== Small ribosomal subunit protein eS10B (RpS10b) in Drosophila melanogaster ==

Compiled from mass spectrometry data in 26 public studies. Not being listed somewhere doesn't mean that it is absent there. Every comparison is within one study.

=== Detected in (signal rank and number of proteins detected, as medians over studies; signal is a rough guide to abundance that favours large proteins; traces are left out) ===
* testis; #160 of 5700 (1 study)
* larva; #180 of 5100 (2 studies, 160 to 210)
* prepupa; #230 of 6900 (1 study)
* S2R+ cells; #190 of 4200 (1 study)
* S2 cells; #110 of 1400 (1 study)
* S2 cells (Drosophila melanogaster with Cricket paralysis virus); #110 of 750 (2 studies, 100 to 110)
* flight muscle; #200 of 2200 (1 study)
* male accessory gland; #180 of 1500 (1 study)
* whole body; #270 of 3100 (3 studies, 200 to 660)
* head; #360 of 4600 (4 studies, 93 to 730)
* midgut; #350 of 1400 (3 studies, 300 to 630)
* trachea; #260 of 700 (1 study)
* female reproductive tract; #400 of 1700 (1 study)
* preblastoderm embryo extract; #800 of 2500 (1 study)

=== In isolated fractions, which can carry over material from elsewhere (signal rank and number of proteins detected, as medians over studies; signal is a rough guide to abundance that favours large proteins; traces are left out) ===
* embryo, nucleus; #69 of 3600 (1 study)
* S2 cells, lipid droplets; #80 of 4100 (1 study)
* L2-4 cells, membranes; #89 of 3900 (1 study)
* L2-4 cells, soluble nuclear extract; #100 of 3800 (1 study)
* L2-4 cells, cytoplasm; #100 of 3300 (1 study)
* L2-4 cells, final pellet; #120 of 3300 (1 study)
* Kc167 cells, nucleus; #120 of 3600 (1 study)
* L2-4 cells, chromatin; #150 of 3400 (1 study)
* embryo, nuclear matrix; #140 of 1300 (1 study)
* ovarian somatic cells, chromatin; #200 of 690 (1 study)
* brain, mitochondria; #570 of 2000 (1 study)

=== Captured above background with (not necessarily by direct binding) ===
* anti-GFP pull-downs from 0-2 h Drosophila melanogaster embryos expressing cytoplasmic GFP | GFP-Aub pull-down vs GFP alone | 4.1x (n=4)
* anti-GFP pull-downs from 0-2 h Drosophila melanogaster embryos expressing cytoplasmic GFP | GFP-Aub pull-down in oskar mutant embryos vs GFP alone | 4.6x (n=4)